# Bacteroides thetaiotaomicron BT_0736 – Uncharacterized transporter BT_0736 [Q8A9S9]

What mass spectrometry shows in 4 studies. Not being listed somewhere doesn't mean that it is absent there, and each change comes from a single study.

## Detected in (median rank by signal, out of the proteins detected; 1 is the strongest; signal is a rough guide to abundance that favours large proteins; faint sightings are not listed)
cultured cells; #980 of 2000 (2 studies, 780 to 1200)
cultured cells (Bacteroides thetaiotaomicron with Agathobacter rectalis); #1300 of 2000 (1 study)

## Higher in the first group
BT1221 (G6PDH) deletion vs wild type — whole cells of Bacteroides thetaiotaomicron VPI-5482 — 11× (n=6)
rokA (glucokinase) deletion vs wild type — whole cells of Bacteroides thetaiotaomicron VPI-5482 — 8.6× (n=5)
rokA deletion in ppGpp0 background vs ppGpp0 alone — whole cells of Bacteroides thetaiotaomicron VPI-5482 — 4.7× (n=6)

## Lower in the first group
bamH deletion vs wild type — total membrane fraction of Bacteroides thetaiotaomicron VPI-5482 cultured anaerobically in rich medium — 1.5× (n=3)
ppGpp0 in rokA deletion vs rokA deletion alone — whole cells of Bacteroides thetaiotaomicron VPI-5482 — 3× (n=5)